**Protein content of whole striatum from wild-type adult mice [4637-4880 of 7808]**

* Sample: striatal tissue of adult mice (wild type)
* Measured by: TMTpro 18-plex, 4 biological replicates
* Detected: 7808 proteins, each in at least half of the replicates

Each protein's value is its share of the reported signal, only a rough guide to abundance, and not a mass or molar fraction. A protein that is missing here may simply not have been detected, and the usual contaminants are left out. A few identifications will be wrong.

4637. Ddx20, Probable ATP-dependent RNA helicase DDX20 [8.8 ppm]
4638. Dgkd, Diacylglycerol kinase delta [8.8 ppm]
4639. Drp2, Dystrophin-related protein 2 [8.8 ppm]
4640. Arhgap12, Rho GTPase-activating protein 12 [8.8 ppm]
4641. Cep290, Centrosomal protein of 290 kDa [8.8 ppm]
4642. Pik3ca, Phosphatidylinositol 4,5-bisphosphate 3-kinase catalytic subunit alpha isoform [8.8 ppm]
4643. Magi3, Membrane-associated guanylate kinase, WW and PDZ domain-containing protein 3 [8.8 ppm]
4644. Mctp1, Multiple C2 and transmembrane domain-containing protein 1 [8.8 ppm]
4645. Gm44596, Predicted gene 44596 [8.8 ppm]
4646. Pik3c2a, Phosphatidylinositol 4-phosphate 3-kinase C2 domain-containing subunit alpha [8.8 ppm]
4647. Apbb1ip, Amyloid beta A4 precursor protein-binding family B member 1-interacting protein [8.8 ppm]
4648. Metap1, Methionine aminopeptidase 1 [8.8 ppm]
4649. Rasgef1a, RasGEF domain family, member 1A [8.8 ppm]
4650. Pi4k2a, Phosphatidylinositol 4-kinase type 2-alpha [8.8 ppm]
4651. Cldnd1, Claudin domain-containing protein 1 [8.8 ppm]
4652. Xpr1, Solute carrier family 53 member 1 [8.8 ppm]
4653. Atp13a1, Endoplasmic reticulum transmembrane helix translocase [8.8 ppm]
4654. Lims2, LIM and senescent cell antigen-like-containing domain protein 2 [8.8 ppm]
4655. Ston2, Stonin-2 [8.8 ppm]
4656. Nrip2, Nuclear receptor-interacting protein 2 [8.8 ppm]
4657. Pnpla7, Patatin-like phospholipase domain-containing protein 7 [8.8 ppm]
4658. Men1, Menin [8.8 ppm]
4659. Cenpe, Centromere-associated protein E [8.8 ppm]
4660. Golgb1, Golgi autoantigen, golgin subfamily b, macrogolgin 1 [8.8 ppm]
4661. Lamtor2, Ragulator complex protein LAMTOR2 [8.8 ppm]
4662. Pxn, Paxillin [8.8 ppm]
4663. Rcan2, Calcipressin-2 [8.8 ppm]
4664. Cdh12, Cadherin-12 [8.8 ppm]
4665. Mb21d2, Protein MB21D2 [8.8 ppm]
4666. Nasp, Nuclear autoantigenic sperm protein [8.8 ppm]
4667. Tamalin, General receptor for phosphoinositides 1-associated scaffold protein [8.8 ppm]
4668. Sec24a, Protein transport protein Sec24A [8.7 ppm]
4669. Mrpl15, Large ribosomal subunit protein uL15m [8.7 ppm]
4670. Srp54, Signal recognition particle subunit SRP54 [8.7 ppm]
4671. Porcn, Protein-serine O-palmitoleoyltransferase porcupine [8.7 ppm]
4672. Hbs1l, HBS1-like protein [8.7 ppm]
4673. Amdhd2, N-acetylglucosamine-6-phosphate deacetylase [8.7 ppm]
4674. Nkiras1, NF-kappa-B inhibitor-interacting Ras-like protein 1 [8.7 ppm]
4675. Bag4, BAG family molecular chaperone regulator 4 [8.7 ppm]
4676. Cd151, CD151 antigen [8.7 ppm]
4677. Sarm1, NAD(+) hydrolase SARM1 [8.7 ppm]
4678. Mapk8ip1, C-Jun-amino-terminal kinase-interacting protein 1 [8.7 ppm]
4679. Ksr2, Kinase suppressor of Ras 2 [8.7 ppm]
4680. Ppp1r8, Nuclear inhibitor of protein phosphatase 1 [8.7 ppm]
4681. Fam135b, Protein FAM135B [8.7 ppm]
4682. Atp11a, Phospholipid-transporting ATPase IH [8.7 ppm]
4683. Tbrg4, FAST kinase domain-containing protein 4 [8.7 ppm]
4684. Ptrhd1, Putative peptidyl-tRNA hydrolase PTRHD1 [8.7 ppm]
4685. Nid2, Nidogen-2 [8.7 ppm]
4686. Jph1, Junctophilin-1 [8.7 ppm]
4687. Cds1, Phosphatidate cytidylyltransferase 1 [8.6 ppm]
4688. Gfpt1, Glutamine--fructose-6-phosphate aminotransferase [isomerizing] 1 [8.6 ppm]
4689. Syne2, Nesprin-2 [8.6 ppm]
4690. Tnfaip6, Tumor necrosis factor-inducible gene 6 protein [8.6 ppm]
4691. Trip11, Thyroid hormone receptor interactor 11 [8.6 ppm]
4692. Ephb6, Ephrin type-B receptor 6 [8.6 ppm]
4693. Mylk, Myosin light chain kinase, smooth muscle [8.6 ppm]
4694. Pcm1, Pericentriolar material 1 protein [8.6 ppm]
4695. Fam120c, Constitutive coactivator of PPAR-gamma-like protein 2 [8.6 ppm]
4696. Bnip3, BCL2/adenovirus E1B 19 kDa protein-interacting protein 3 [8.6 ppm]
4697. Ferry3, FERRY endosomal RAB5 effector complex subunit 3 [8.6 ppm]
4698. uc011xzr.2 [8.6 ppm]
4699. Ikbkg, NF-kappa-B essential modulator [8.6 ppm]
4700. Brinp2, BMP/retinoic acid-inducible neural-specific protein 2 [8.6 ppm]
4701. Coq3, Ubiquinone biosynthesis O-methyltransferase, mitochondrial [8.6 ppm]
4702. Retreg3, Reticulophagy regulator 3 [8.6 ppm]
4703. Sidt1, SID1 transmembrane family member 1 [8.6 ppm]
4704. Scaper, S phase cyclin A-associated protein in the ER [8.6 ppm]
4705. Wdr4, tRNA (guanine-N(7)-)-methyltransferase non-catalytic subunit WDR4 [8.6 ppm]
4706. Dnajb12, DnaJ homolog subfamily B member 12 [8.6 ppm]
4707. Sorl1, Sortilin-related receptor [8.6 ppm]
4708. Adgrg1, Adhesion G-protein coupled receptor G1 [8.6 ppm]
4709. Spryd7, SPRY domain-containing protein 7 [8.6 ppm]
4710. Tnfrsf21, Tumor necrosis factor receptor superfamily member 21 [8.6 ppm]
4711. Rbms3, RNA-binding motif, single-stranded-interacting protein 3 [8.6 ppm]
4712. Timmdc1, Complex I assembly factor TIMMDC1, mitochondrial [8.6 ppm]
4713. Rab34, Ras-related protein Rab-34 [8.6 ppm]
4714. Akt1s1, Proline-rich AKT1 substrate 1 [8.6 ppm]
4715. Nhsl2, NHS-like protein 2 [8.5 ppm]
4716. Cdk5r2, Cyclin-dependent kinase 5 activator 2 [8.5 ppm]
4717. Ccdc90b, Coiled-coil domain-containing protein 90B, mitochondrial [8.5 ppm]
4718. Psmd10, 26S proteasome non-ATPase regulatory subunit 10 [8.5 ppm]
4719. Mme, Neprilysin [8.5 ppm]
4720. Elovl4, Very long chain fatty acid elongase 4 [8.5 ppm]
4721. Mief1, Mitochondrial dynamics protein MID51 [8.5 ppm]
4722. Bbs5, BBSome complex member BBS5 [8.5 ppm]
4723. Snrpd1, Small nuclear ribonucleoprotein Sm D1 [8.5 ppm]
4724. Minpp1, Multiple inositol polyphosphate phosphatase 1 [8.5 ppm]
4725. Serac1, Protein SERAC1 [8.5 ppm]
4726. Enox1, Ecto-NOX disulfide-thiol exchanger 1 [8.5 ppm]
4727. Rnf157, E3 ubiquitin ligase Rnf157 [8.5 ppm]
4728. Ubp1, Upstream-binding protein 1 [8.5 ppm]
4729. Eef1akmt2, EEF1A lysine methyltransferase 2 [8.5 ppm]
4730. Slc25a32, Solute carrier family 25 member 32 [8.5 ppm]
4731. Nes, Nestin [8.5 ppm]
4732. Adap2, Arf-GAP with dual PH domain-containing protein 2 [8.5 ppm]
4733. Fam107a, Actin-associated protein FAM107A [8.5 ppm]
4734. Gbf1, Golgi-specific brefeldin A-resistance guanine nucleotide exchange factor 1 [8.5 ppm]
4735. Uba6 [8.5 ppm]
4736. Casp3, Caspase-3 [8.5 ppm]
4737. Scamp2, Secretory carrier-associated membrane protein 2 [8.5 ppm]
4738. Urod, Uroporphyrinogen decarboxylase [8.5 ppm]
4739. Angel2, Protein angel homolog 2 [8.5 ppm]
4740. Asphd2, Aspartate beta-hydroxylase domain-containing protein 2 [8.5 ppm]
4741. Ubac1, Ubiquitin-associated domain-containing protein 1 [8.5 ppm]
4742. Pcdh7, Protocadherin 7 [8.5 ppm]
4743. Nell2, Protein kinase C-binding protein NELL2 [8.4 ppm]
4744. Ubap1, Ubiquitin-associated protein 1 [8.4 ppm]
4745. Hmgcs2, Hydroxymethylglutaryl-CoA synthase, mitochondrial [8.4 ppm]
4746. Khk, Ketohexokinase [8.4 ppm]
4747. Asic4, Acid-sensing ion channel 4 [8.4 ppm]
4748. Mkln1, Muskelin [8.4 ppm]
4749. Dennd10, DENN domain-containing protein 10 [8.4 ppm]
4750. Spast, Spastin [8.4 ppm]
4751. Ctps1, CTP synthase 1 [8.4 ppm]
4752. Chga, Chromogranin-A [8.4 ppm]
4753. Pcyt1a, Choline-phosphate cytidylyltransferase A [8.4 ppm]
4754. Katnb1, Katanin p80 WD40 repeat-containing subunit B1 [8.4 ppm]
4755. Itga6, Integrin alpha-6 [8.4 ppm]
4756. Mgrn1, E3 ubiquitin-protein ligase MGRN1 [8.4 ppm]
4757. Bsdc1, BSD domain-containing protein 1 [8.4 ppm]
4758. Cnot7, CCR4-NOT transcription complex subunit 7 [8.4 ppm]
4759. Gramd1b, Protein Aster-B [8.4 ppm]
4760. Patj, InaD-like protein [8.4 ppm]
4761. Nudt12, NAD-capped RNA hydrolase NUDT12 [8.4 ppm]
4762. Pnpla6, Patatin-like phospholipase domain-containing protein 6 [8.4 ppm]
4763. Dennd4b, DENN domain-containing protein 4B [8.4 ppm]
4764. Rint1, RAD50-interacting protein 1 [8.4 ppm]
4765. Kcnip2, A-type potassium channel modulatory protein KCNIP2 [8.4 ppm]
4766. Gmppa, Mannose-1-phosphate guanylyltransferase regulatory subunit alpha [8.3 ppm]
4767. Borcs7, BLOC-1-related complex subunit 7 [8.3 ppm]
4768. Pcdh17, Protocadherin 17 [8.3 ppm]
4769. Grip1, Glutamate receptor-interacting protein 1 [8.3 ppm]
4770. Aftph, Aftiphilin [8.3 ppm]
4771. Srrm1, Serine/arginine repetitive matrix protein 1 [8.3 ppm]
4772. Tbc1d9, TBC1 domain family member 9 [8.3 ppm]
4773. Nipa1, Magnesium transporter NIPA1 [8.3 ppm]
4774. Slc23a2, Solute carrier family 23 member 2 [8.3 ppm]
4775. Acbd6, Acyl-CoA-binding domain-containing protein 6 [8.3 ppm]
4776. Dpp7, Dipeptidyl peptidase 2 [8.3 ppm]
4777. Xpot, Exportin-T [8.3 ppm]
4778. Pcdhgb7, Pcdhgb7 protein [8.3 ppm]
4779. Ulk3, Serine/threonine-protein kinase ULK3 [8.3 ppm]
4780. Mtif2, Translation initiation factor IF-2, mitochondrial [8.3 ppm]
4781. Mrps17, Small ribosomal subunit protein uS17m [8.3 ppm]
4782. Q8WUR0, Protein C19orf12 homolog [8.3 ppm]
4783. Rars2, Probable arginine--tRNA ligase, mitochondrial [8.3 ppm]
4784. R3hdm2, R3H domain-containing protein 2 [8.3 ppm]
4785. Plekha1, Pleckstrin homology domain-containing family A member 1 [8.3 ppm]
4786. P2rx7, P2X purinoceptor 7 [8.3 ppm]
4787. Klc3, Kinesin light chain 3 [8.3 ppm]
4788. Bnip1, Vesicle transport protein SEC20 [8.3 ppm]
4789. Hace1, E3 ubiquitin-protein ligase HACE1 [8.3 ppm]
4790. Atp11b, Phospholipid-transporting ATPase [8.3 ppm]
4791. Ehd2, EH domain-containing protein 2 [8.3 ppm]
4792. Ankle2, Ankyrin repeat and LEM domain-containing protein 2 [8.2 ppm]
4793. Lmtk2, Serine/threonine-protein kinase LMTK2 [8.2 ppm]
4794. Srprb, Signal recognition particle receptor subunit beta [8.2 ppm]
4795. Umps, Uridine 5'-monophosphate synthase [8.2 ppm]
4796. Hykk, Hydroxylysine kinase [8.2 ppm]
4797. Cmtr1, Cap-specific mRNA (nucleoside-2'-O-)-methyltransferase 1 [8.2 ppm]
4798. Ift80, Intraflagellar transport protein 80 homolog [8.2 ppm]
4799. Dusp15, Dual specificity protein phosphatase 15 [8.2 ppm]
4800. Psap, Prosaposin [8.2 ppm]
4801. Tmppe, Transmembrane protein with metallophosphoesterase domain [8.2 ppm]
4802. Speg, Striated muscle-specific serine/threonine-protein kinase [8.2 ppm]
4803. Phka1, Phosphorylase b kinase regulatory subunit alpha, skeletal muscle isoform [8.2 ppm]
4804. Nav3, Neuron navigator 3 [8.2 ppm]
4805. Qrich1, Transcriptional regulator QRICH1 [8.2 ppm]
4806. As3mt, Arsenite methyltransferase [8.2 ppm]
4807. Cdh6, Cadherin-6 [8.2 ppm]
4808. Gpr162, Probable G-protein coupled receptor 162 [8.2 ppm]
4809. Bag3, BAG family molecular chaperone regulator 3 [8.2 ppm]
4810. Ttc38, Tetratricopeptide repeat protein 38 [8.2 ppm]
4811. Dhx36, ATP-dependent DNA/RNA helicase DHX36 [8.2 ppm]
4812. Skic8, Superkiller complex protein 8 [8.2 ppm]
4813. Pnkd, Probable thioesterase PNKD [8.2 ppm]
4814. Vars2, Valine--tRNA ligase, mitochondrial [8.1 ppm]
4815. Mrpl4, Large ribosomal subunit protein uL4m [8.1 ppm]
4816. Malsu1, Mitochondrial assembly of ribosomal large subunit protein 1 [8.1 ppm]
4817. Poglut1, Protein O-glucosyltransferase 1 [8.1 ppm]
4818. Svil, Supervillin [8.1 ppm]
4819. Tbc1d23, TBC1 domain family member 23 [8.1 ppm]
4820. Mapkapk5, MAP kinase-activated protein kinase 5 [8.1 ppm]
4821. Prpf6, Pre-mRNA-processing factor 6 [8.1 ppm]
4822. Sqor, Sulfide:quinone oxidoreductase, mitochondrial [8.1 ppm]
4823. Nat8l, N-acetylaspartate synthetase [8.1 ppm]
4824. Cnot2, CCR4-NOT transcription complex subunit 2 [8.1 ppm]
4825. Csmd1, CUB and sushi domain-containing protein 1 [8.1 ppm]
4826. Wbp11, WW domain-binding protein 11 [8.1 ppm]
4827. Rnf34, E3 ubiquitin-protein ligase RNF34 [8.1 ppm]
4828. Nop58, Nucleolar protein 58 [8.1 ppm]
4829. Ttc39a, Tetratricopeptide repeat protein 39A [8.1 ppm]
4830. Bcl11b, B-cell lymphoma/leukemia 11B [8.1 ppm]
4831. Nup133, Nuclear pore complex protein Nup133 [8.1 ppm]
4832. Cracd, RIKEN cDNA C530008M17 gene [8.1 ppm]
4833. Fcho2, F-BAR domain only protein 2 [8.1 ppm]
4834. Sec23b, Protein transport protein Sec23B [8.1 ppm]
4835. Ntaq1, Protein N-terminal glutamine amidohydrolase [8.1 ppm]
4836. Gramd4, GRAM domain-containing protein 4 [8.1 ppm]
4837. Mrps23, Small ribosomal subunit protein mS23 [8.1 ppm]
4838. Mrps26, Small ribosomal subunit protein mS26 [8.1 ppm]
4839. Vps37c, Vacuolar protein sorting-associated protein 37C [8.1 ppm]
4840. Mrtfa, Myocardin-related transcription factor A [8.1 ppm]
4841. Camlg, Guided entry of tail-anchored proteins factor CAMLG [8.1 ppm]
4842. Actl6a, Actin-like protein 6A [8.1 ppm]
4843. Banf1, Barrier-to-autointegration factor [8.1 ppm]
4844. Phka2, Phosphorylase b kinase regulatory subunit alpha, liver isoform [8.1 ppm]
4845. Retreg2, Reticulophagy regulator 2 [8.1 ppm]
4846. Mrps5, Small ribosomal subunit protein uS5m [8 ppm]
4847. Ctif, CBP80/20-dependent translation initiation factor [8 ppm]
4848. Spryd4, SPRY domain-containing protein 4 [8 ppm]
4849. Sephs2, Selenide, water dikinase 2 [8 ppm]
4850. Ptprj, Receptor-type tyrosine-protein phosphatase eta [8 ppm]
4851. Ttc3, E3 ubiquitin-protein ligase TTC3 [8 ppm]
4852. Sdhaf2, Succinate dehydrogenase assembly factor 2, mitochondrial [8 ppm]
4853. Thoc3, THO complex subunit 3 [8 ppm]
4854. Cox15, Heme A synthase COX15 [8 ppm]
4855. Gcat, 2-amino-3-ketobutyrate coenzyme A ligase, mitochondrial [8 ppm]
4856. Ces1c, Carboxylesterase 1C [8 ppm]
4857. Xirp2, Xin actin-binding repeat-containing protein 2 [8 ppm]
4858. Tmem214, Transmembrane protein 214 [8 ppm]
4859. Prkab2, 5'-AMP-activated protein kinase subunit beta-2 [8 ppm]
4860. Usp32, Ubiquitin carboxyl-terminal hydrolase 32 [8 ppm]
4861. Tmcc1, Transmembrane and coiled-coil domains protein 1 [8 ppm]
4862. Smpdl3b, Acid sphingomyelinase-like phosphodiesterase 3b [8 ppm]
4863. Sytl2, Synaptotagmin-like protein 2 [8 ppm]
4864. Sdsl, Serine dehydratase-like [8 ppm]
4865. Mrps25, Small ribosomal subunit protein mS25 [8 ppm]
4866. Gprasp2, G-protein coupled receptor-associated sorting protein 2 [8 ppm]
4867. Ankrd34b, Ankyrin repeat domain-containing protein 34B [8 ppm]
4868. Mtss2, Protein MTSS 2 [8 ppm]
4869. Ints2, Integrator complex subunit 2 [8 ppm]
4870. Lima1, LIM domain and actin-binding protein 1 [8 ppm]
4871. Dhx58, ATP-dependent RNA helicase DHX58 [7.9 ppm]
4872. Dhx57, Putative ATP-dependent RNA helicase DHX57 [7.9 ppm]
4873. Gosr2, Golgi SNAP receptor complex member 2 [7.9 ppm]
4874. Stk4, Serine/threonine-protein kinase 4 [7.9 ppm]
4875. Cars2, Cysteinyl-tRNA synthetase [7.9 ppm]
4876. Gm45062, Predicted gene 45062 [7.9 ppm]
4877. Ampd1, AMP deaminase 1 [7.9 ppm]
4878. Isca2, Iron-sulfur cluster assembly 2 homolog, mitochondrial [7.9 ppm]
4879. Mrpl37, Large ribosomal subunit protein mL37 [7.9 ppm]
4880. Znf638, Zinc finger protein 638 [7.9 ppm]